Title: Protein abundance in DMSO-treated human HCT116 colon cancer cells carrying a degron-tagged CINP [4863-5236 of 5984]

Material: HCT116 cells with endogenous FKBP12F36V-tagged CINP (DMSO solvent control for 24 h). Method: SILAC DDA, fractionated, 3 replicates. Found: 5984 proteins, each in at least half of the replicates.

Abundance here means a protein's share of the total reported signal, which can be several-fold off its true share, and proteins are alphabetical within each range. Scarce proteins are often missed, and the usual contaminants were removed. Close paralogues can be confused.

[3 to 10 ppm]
gene name	description
ACAA2	3-ketoacyl-CoA thiolase, mitochondrial
ACOT11	Acyl-coenzyme A thioesterase 11
ACTN2	Alpha-actinin-2
ADSS1	Adenylosuccinate synthetase isozyme 1
AGAP3	Arf-GAP with GTPase, ANK repeat and PH domain-containing protein 3
AHNAK2	Protein AHNAK2
AHR	Aryl hydrocarbon receptor
AIDA	Axin interactor, dorsalization-associated protein
ALG11	GDP-Man:Man(3)GlcNAc(2)-PP-Dol alpha-1,2-mannosyltransferase
AMBRA1	Activating molecule in BECN1-regulated autophagy protein 1
ANAPC10	Anaphase-promoting complex subunit 10
ANAPC4	Anaphase-promoting complex subunit 4
ANAPC5	Anaphase-promoting complex subunit 5
ANKRD39	Ankyrin repeat domain-containing protein 39
ANKRD46	Ankyrin repeat domain-containing protein 46
ANO1	Anoctamin-1
APOBEC3B/APOBEC3A	DNA dC->dU-editing enzyme APOBEC-3B
ARHGAP26	Rho GTPase-activating protein 26
ARID1B	AT-rich interactive domain-containing protein 1B
ARPIN	Arpin
ASB6	Ankyrin repeat and SOCS box protein 6
ATF2	Cyclic AMP-dependent transcription factor ATF-2
ATG101	Autophagy-related protein 101
ATP11A	Phospholipid-transporting ATPase IH
ATP6V0A2	V-type proton ATPase 116 kDa subunit a 2
AVL9	Late secretory pathway protein AVL9 homolog
BAP1	Ubiquitin carboxyl-terminal hydrolase BAP1
BBC3	Bcl-2-binding component 3, isoforms 1/2
BCAR3	Breast cancer anti-estrogen resistance protein 3
BCL9L	B-cell CLL/lymphoma 9-like protein
BECN1	Beclin-1
BLOC1S3	Biogenesis of lysosome-related organelles complex 1 subunit 3
BMAL1	Basic helix-loop-helix ARNT-like protein 1
BORCS5	BLOC-1-related complex subunit 5
BORCS7	BLOC-1-related complex subunit 7
BRD3	Bromodomain-containing protein 3
BRD7	Bromodomain-containing protein 7
BRMS1	Breast cancer metastasis-suppressor 1
BRMS1L	Breast cancer metastasis-suppressor 1-like protein
BRPF1	Peregrin
C1orf198	Uncharacterized protein C1orf198
CAMK1	Calcium/calmodulin-dependent protein kinase type 1
CAMLG	Guided entry of tail-anchored proteins factor CAMLG
CARNMT1	Carnosine N-methyltransferase
CASP2	Caspase-2
CBX2	Chromobox protein homolog 2
CCDC88C	Protein Daple
CCDC97	Coiled-coil domain-containing protein 97
CD40	Tumor necrosis factor receptor superfamily member 5
CDC23	Cell division cycle protein 23 homolog
CDC26	Anaphase-promoting complex subunit CDC26
CDK8	Cyclin-dependent kinase 8
CENPC	Centromere protein C
CETN3	Centrin-3
CHD1	Chromodomain-helicase-DNA-binding protein 1
CHURC1-FNTB	Protein farnesyltransferase subunit beta
CIB1	Calcium and integrin-binding protein 1
CKS2	Cyclin-dependent kinases regulatory subunit 2
CLCN7	H(+)/Cl(-) exchange transporter 7
CLK1	Dual specificity protein kinase CLK1
COA1	Cytochrome c oxidase assembly factor 1 homolog
COL1A1	Collagen alpha-1(I) chain
COMP	Cartilage oligomeric matrix protein
CRCP	DNA-directed RNA polymerase III subunit RPC9
CTDSP1	Carboxy-terminal domain RNA polymerase II polypeptide A small phosphatase 1
CYB5R4	Cytochrome b5 reductase 4
DAPK3	Death-associated protein kinase 3
DCTN5	Dynactin subunit 5
DCUN1D3	DCN1-like protein 3
DENND10/DENND10P1	DENN domain-containing protein 10
DFFB	DNA fragmentation factor subunit beta
DICER1	Endoribonuclease Dicer
DLG3	Disks large homolog 3
DMAC2	Distal membrane-arm assembly complex protein 2
DNAJB4	DnaJ homolog subfamily B member 4
DNLZ	DNL-type zinc finger protein
DNTTIP1	Deoxynucleotidyltransferase terminal-interacting protein 1
DST	Dystonin
ECT2	Protein ECT2
EEF1AKMT4/EEF1AKMT4-ECE2	EEF1A lysine methyltransferase 4
EEF2K	Eukaryotic elongation factor 2 kinase
EEPD1	Endonuclease/exonuclease/phosphatase family domain-containing protein 1
EIF4E2	Eukaryotic translation initiation factor 4E type 2
ELOVL7	Very long chain fatty acid elongase 7
EMC10	ER membrane protein complex subunit 10
EMC4	ER membrane protein complex subunit 4
EMC6	ER membrane protein complex subunit 6
EMSY	BRCA2-interacting transcriptional repressor EMSY
ENPP1	Ectonucleotide pyrophosphatase/phosphodiesterase family member 1
EPHB2	Ephrin type-B receptor 2
EPN3	Epsin-3
ERCC1	DNA excision repair protein ERCC-1
ERG28	Ergosterol biosynthetic protein 28 homolog
ERICH1	Glutamate-rich protein 1
ERVK3-1	Endogenous retrovirus group K3 member 1
F8A1	40-kDa huntingtin-associated protein
FAM204A	Protein FAM204A
FAM241B	Protein FAM241B
FAM76B	Protein FAM76B
FARS2	Phenylalanine--tRNA ligase, mitochondrial
FASTKD1	FAST kinase domain-containing protein 1, mitochondrial
FBXL15	F-box/LRR-repeat protein 15
FBXO38	F-box only protein 38
FCSK	L-fucose kinase
FDX2	Ferredoxin-2, mitochondrial
FHL3	Four and a half LIM domains protein 3
FIS1	Mitochondrial fission 1 protein
FKBP7	Peptidyl-prolyl cis-trans isomerase FKBP7
FNBP1L	Formin-binding protein 1-like
FPGS	Folylpolyglutamate synthase, mitochondrial
FRAS1	Extracellular matrix organizing protein FRAS1
FRMD8	FERM domain-containing protein 8
FTSJ1	tRNA (cytidine(32)/guanosine(34)-2'-O)-methyltransferase
FUT8	Alpha-(1,6)-fucosyltransferase
GABPB1	GA-binding protein subunit beta-1
GALNT2	Polypeptide N-acetylgalactosaminyltransferase 2
GHDC	GH3 domain-containing protein
GIT2	ARF GTPase-activating protein GIT2
GLRX2	Glutaredoxin-2, mitochondrial
GMEB1	Glucocorticoid modulatory element-binding protein 1
GMIP	GEM-interacting protein
GNAQ	Guanine nucleotide-binding protein G(q) subunit alpha
GNB1L	Guanine nucleotide-binding protein subunit beta-like protein 1
GPX4	Phospholipid hydroperoxide glutathione peroxidase GPX4
GSKIP	GSK3B-interacting protein
HAUS1	HAUS augmin-like complex subunit 1
HAUS3	HAUS augmin-like complex subunit 3
HAUS8	HAUS augmin-like complex subunit 8
HEATR6	HEAT repeat-containing protein 6
HIRIP3	HIRA-interacting protein 3
HLCS	Biotin--protein ligase
HMG20A	High mobility group protein 20A
HMGN5	High mobility group nucleosome-binding domain-containing protein 5
HPCAL4	Hippocalcin-like protein 4
HS2ST1	Heparan sulfate 2-O-sulfotransferase 1
HSPA2	Heat shock-related 70 kDa protein 2
IFT25	Intraflagellar transport protein 25 homolog
IGFBP2	Insulin-like growth factor-binding protein 2
ING1	Inhibitor of growth protein 1
INPP5F	Phosphatidylinositide phosphatase SAC2
INTS2	Integrator complex subunit 2
IQSEC1	IQ motif and SEC7 domain-containing protein 1
ITPR2	Inositol 1,4,5-trisphosphate-gated calcium channel ITPR2
KANSL3	KAT8 regulatory NSL complex subunit 3
KAT8	Histone acetyltransferase KAT8
KDF1	Keratinocyte differentiation factor 1
KDM1B	Lysine-specific histone demethylase 2
KEAP1	Kelch-like ECH-associated protein 1
KIF1B	Kinesin-like protein KIF1B
KIF20A	Kinesin-like protein KIF20A
KIF20B	Kinesin-like protein KIF20B
KLK10	Kallikrein-10
LCOR	Ligand-dependent corepressor
LENG1	Leukocyte receptor cluster member 1
LMCD1	LIM and cysteine-rich domains protein 1
LNPEP	Leucyl-cystinyl aminopeptidase
LNX2	Ligand of Numb protein X 2
LPCAT3	Lysophospholipid acyltransferase 5
LRCH4	Leucine-rich repeat and calponin homology domain-containing protein 4
MAP3K4	Mitogen-activated protein kinase kinase kinase 4
MAP3K7	Mitogen-activated protein kinase kinase kinase 7
MAP4K2	Mitogen-activated protein kinase kinase kinase kinase 2
MBD1	Methyl-CpG-binding domain protein 1
MBP	Myelin basic protein
MCEE	Methylmalonyl-CoA epimerase, mitochondrial
MDK	Midkine
MED21	Mediator of RNA polymerase II transcription subunit 21
MED25	Mediator of RNA polymerase II transcription subunit 25
MED9	Mediator of RNA polymerase II transcription subunit 9
MEF2D	Myocyte-specific enhancer factor 2D
METAP1D	Methionine aminopeptidase 1D, mitochondrial
METTL26	Methyltransferase-like 26
MGA	MAX gene-associated protein
MGAT2	Alpha-1,6-mannosyl-glycoprotein 2-beta-N-acetylglucosaminyltransferase
MIB1	E3 ubiquitin-protein ligase MIB1
MICALL1	MICAL-like protein 1
MIER1	Mesoderm induction early response protein 1
MIF4GD	MIF4G domain-containing protein
MINDY3	Ubiquitin carboxyl-terminal hydrolase MINDY-3
MLPH	Melanophilin
MLX	Max-like protein X
MLXIPL	Carbohydrate-responsive element-binding protein
MRNIP	MRN complex-interacting protein
MRPL33	Large ribosomal subunit protein bL33m
MT-ND5	NADH-ubiquinone oxidoreductase chain 5
MTF2	Metal-response element-binding transcription factor 2
MTG1	Mitochondrial ribosome-associated GTPase 1
MTMR1	Phosphatidylinositol-3-phosphate phosphatase MTMR1
MTRES1	Mitochondrial transcription rescue factor 1
MYD88	Myeloid differentiation primary response protein MyD88
MZT1	Mitotic-spindle organizing protein 1
NARS2	Asparaginyl-tRNA synthetase
NAT14	Probable N-acetyltransferase 14
NDE1	Nuclear distribution protein nudE homolog 1
NEIL2	Endonuclease 8-like 2
NF2	Merlin
NFIL3	Nuclear factor interleukin-3-regulated protein
NFIX	Nuclear factor 1 X-type
NFRKB	Nuclear factor related to kappa-B-binding protein
NHEJ1	Non-homologous end-joining factor 1
NIBAN1	Protein Niban 1
NISCH	Nischarin
NKIRAS1	NF-kappa-B inhibitor-interacting Ras-like protein 1
NMT2	Glycylpeptide N-tetradecanoyltransferase 2
NOL12	Nucleolar protein 12
NRAS	GTPase NRas
NRBF2	Nuclear receptor-binding factor 2
NSD2	Histone-lysine N-methyltransferase NSD2
NSD3	Histone-lysine N-methyltransferase NSD3
NSMAF	Protein FAN
NUDT16	U8 snoRNA-decapping enzyme
NUFIP1	FMR1-interacting protein NUFIP1
OARD1	ADP-ribose glycohydrolase OARD1
OPTN	Optineurin
ORMDL3	ORM1-like protein 3
PABIR2	PABIR family member 2
PALS1	Protein PALS1
PARG	Poly(ADP-ribose) glycohydrolase
PARP2	Poly [ADP-ribose] polymerase 2
PCNT	Pericentrin
PDCD2	Programmed cell death protein 2
PDE6D	Retinal rod rhodopsin-sensitive cGMP 3',5'-cyclic phosphodiesterase subunit delta
PDK3	[Pyruvate dehydrogenase (acetyl-transferring)] kinase isozyme 3, mitochondrial
PDPK1/PDPK2P	3-phosphoinositide-dependent protein kinase 1
PDRG1	p53 and DNA damage-regulated protein 1
PEX5	Peroxisomal targeting signal 1 receptor
PFKFB2	6-phosphofructo-2-kinase/fructose-2,6-bisphosphatase 2
PHF10	PHD finger protein 10
PHF2	Lysine-specific demethylase PHF2
PIGG	GPI ethanolamine phosphate transferase 2, catalytic subunit
PIGK	GPI-anchor transamidase
PIGT	GPI-anchor transamidase component PIGT
PIK3R1	Phosphatidylinositol 3-kinase regulatory subunit alpha
PLEKHO2	Pleckstrin homology domain-containing family O member 2
PLOD2	Procollagen-lysine,2-oxoglutarate 5-dioxygenase 2
PLSCR1	Phospholipid scramblase 1
POGK	Pogo transposable element with KRAB domain
POLD3	DNA polymerase delta subunit 3
POM121	Nuclear envelope pore membrane protein POM 121
PPM1D	Protein phosphatase 1D
PPM1L	Protein phosphatase 1L
PPP2R5A	Serine/threonine-protein phosphatase 2A 56 kDa regulatory subunit alpha isoform
PPP4R3B	Serine/threonine-protein phosphatase 4 regulatory subunit 3B
PRNP	Major prion protein
QSER1	Glutamine and serine-rich protein 1
RAB25	Ras-related protein Rab-25
RAD51C	DNA repair protein RAD51 homolog 3
RAI1	Retinoic acid-induced protein 1
RALGPS2	Ras-specific guanine nucleotide-releasing factor RalGPS2
RAPH1	Ras-associated and pleckstrin homology domains-containing protein 1
RASA1	Ras GTPase-activating protein 1
RASAL1	RasGAP-activating-like protein 1
RB1CC1	RB1-inducible coiled-coil protein 1
RBBP9	Serine hydrolase RBBP9
RBFA	Putative ribosome-binding factor A, mitochondrial
RBM5	RNA-binding protein 5
RBMS1/RBMS3	RNA-binding motif, single-stranded-interacting protein 1
RBMX2	RNA-binding motif protein, X-linked 2
RBPJ	Recombining binding protein suppressor of hairless
RBX1	E3 ubiquitin-protein ligase RBX1
RECQL4	ATP-dependent DNA helicase Q4
REPIN1	DNA-binding protein REPIN1
RFLNB	Refilin-B
RHOB	Rho-related GTP-binding protein RhoB
RHPN2	Rhophilin-2
RMDN2	Regulator of microtubule dynamics protein 2
RNF113A	E3 ubiquitin-protein ligase RNF113A
RNF14	E3 ubiquitin-protein ligase RNF14
RPLP1	Large ribosomal subunit protein P1
RRAGA/RRAGB	Ras-related GTP-binding protein A
RXRA/RXRG	Retinoic acid receptor RXR-alpha
SAMD4B	Protein Smaug homolog 2
SAMD9	Sterile alpha motif domain-containing protein 9
SAP30L	Histone deacetylase complex subunit SAP30L
SDHAF3	Succinate dehydrogenase assembly factor 3, mitochondrial
SEC24D	Protein transport protein Sec24D
SELENOM	Selenoprotein M
SENP7	Sentrin-specific protease 7
SEPTIN6	Septin-6
SERPINE2	Glia-derived nexin
SETD2	Histone-lysine N-methyltransferase SETD2
SETX	Probable helicase senataxin
SGPP1	Sphingosine-1-phosphate phosphatase 1
SHCBP1	SHC SH2 domain-binding protein 1
SIGMAR1	Sigma non-opioid intracellular receptor 1
SINHCAF	SIN3-HDAC complex-associated factor
SKA3	Spindle and kinetochore-associated protein 3
SLBP	Histone RNA hairpin-binding protein
SLC17A5	Sialin
SLC19A1	Reduced folate transporter
SLC20A2	Sodium-dependent phosphate transporter 2
SLC25A25	Mitochondrial adenyl nucleotide antiporter SLC25A25
SLC30A6	Zinc transporter 6
SLC30A9	Proton-coupled zinc antiporter SLC30A9, mitochondrial
SLC33A1	Acetyl-coenzyme A transporter 1
SLC35A2	UDP-galactose translocator
SLC39A6	Zinc transporter ZIP6
SLC9A6	Sodium/hydrogen exchanger 6
SMAP2	Stromal membrane-associated protein 2
SNAPC4	snRNA-activating protein complex subunit 4
SNX30	Sorting nexin-30
SPAG1	Sperm-associated antigen 1
SPRYD4	SPRY domain-containing protein 4
SSH1	Protein phosphatase Slingshot homolog 1
STARD7	StAR-related lipid transfer protein 7, mitochondrial
STEAP3	Metalloreductase STEAP3
STK11IP	Serine/threonine-protein kinase 11-interacting protein
STK35	Serine/threonine-protein kinase 35
STMN3	Stathmin-3
STX2	Syntaxin-2
SUMO2	Small ubiquitin-related modifier 2
SYNJ2	Synaptojanin-2
SYTL1	Synaptotagmin-like protein 1
TADA3	Transcriptional adapter 3
TAF1/TAF1L	Transcription initiation factor TFIID subunit 1
TAF12	Transcription initiation factor TFIID subunit 12
TAGLN	Transgelin
TATDN3	Deoxyribonuclease TATDN3
TBP/TBPL2	TATA-box-binding protein
TDRD3	Tudor domain-containing protein 3
TEFM	Transcription elongation factor, mitochondrial
TESC	Calcineurin B homologous protein 3
THG1L	Probable tRNA(His) guanylyltransferase
TIMP1	Metalloproteinase inhibitor 1
TMEM106B	Transmembrane protein 106B
TMEM223	Transmembrane protein 223
TMEM263	Transmembrane protein 263
TMEM54	Transmembrane protein 54
TMEM87A	Transmembrane protein 87A
TMT1B	Thiol S-methyltransferase TMT1B
TNK1	Non-receptor tyrosine-protein kinase TNK1
TNKS2	Poly [ADP-ribose] polymerase tankyrase-2
TNRC6B	Trinucleotide repeat-containing gene 6B protein
TOR1A	Torsin-1A
TP53	Cellular tumor antigen p53
TPRN	Taperin
TRAFD1	TRAF-type zinc finger domain-containing protein 1
TRAPPC12	Trafficking protein particle complex subunit 12
TRIM11	E3 ubiquitin-protein ligase TRIM11
TRIM24	Transcription intermediary factor 1-alpha
TRMT61B	tRNA (adenine(58)-N(1))-methyltransferase, mitochondrial
TRPM4	Transient receptor potential cation channel subfamily M member 4
TSEN54	tRNA-splicing endonuclease subunit Sen54
TUBB1	Tubulin beta-1 chain
TXNL4A	Thioredoxin-like protein 4A
UAP1L1	UDP-N-acetylhexosamine pyrophosphorylase-like protein 1
UBAC2	Ubiquitin-associated domain-containing protein 2
UCKL1	Uridine-cytidine kinase-like 1
ULBP2/RAET1L/RAET1G	UL16-binding protein 2
UNC119	Protein unc-119 homolog A
URGCP	Up-regulator of cell proliferation
USP28	Ubiquitin carboxyl-terminal hydrolase 28
USP32	Ubiquitin carboxyl-terminal hydrolase 32
UXS1	UDP-glucuronic acid decarboxylase 1
VMA22	Vacuolar ATPase assembly protein VMA22
VPS36	Vacuolar protein-sorting-associated protein 36
VPS41	Vacuolar protein sorting-associated protein 41 homolog
VPS50	Syndetin
WDR37	WD repeat-containing protein 37
WDSUB1	WD repeat, SAM and U-box domain-containing protein 1
WLS	Protein wntless homolog
XRCC3	DNA repair protein XRCC3
YEATS2	YEATS domain-containing protein 2
YIPF4	Protein YIPF4
ZBTB11	Zinc finger and BTB domain-containing protein 11
ZCCHC9	Zinc finger CCHC domain-containing protein 9
ZDHHC13	Palmitoyltransferase ZDHHC13
ZFAND6	AN1-type zinc finger protein 6
ZFP36L1	mRNA decay activator protein ZFP36L1
ZMYM3	Zinc finger MYM-type protein 3
ZNF114	Zinc finger protein 114
ZNF146	Zinc finger protein OZF
ZNF195	Zinc finger protein 195
ZNF706	Zinc finger protein 706